**PA14_47490 – Putative enzyme, Pseudomonas aeruginosa**

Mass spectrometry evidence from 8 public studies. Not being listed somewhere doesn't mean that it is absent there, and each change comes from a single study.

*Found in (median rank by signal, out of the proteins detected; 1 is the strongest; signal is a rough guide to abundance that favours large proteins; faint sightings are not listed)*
pellicle biofilm [#260 of 1800 (1 study)]
cultured cells [#870 of 2600 (6 studies, 290 to 1500)]

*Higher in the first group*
Pseudomonas aeruginosa PA14 cultures; SsoPox W263I lactonase vs inactive SsoPox 5A8: 5.6-fold (n=4)
Pseudomonas aeruginosa PA14 cultures; SsoPox W263I plus GcL lactonases vs inactive SsoPox 5A8: 5.5-fold (n=4)
Pseudomonas aeruginosa UCBPP-PA14 cells in MOPS minimal medium; nutrient-replete growth vs 48 h nitrogen starvation: 1.5-fold (n=4)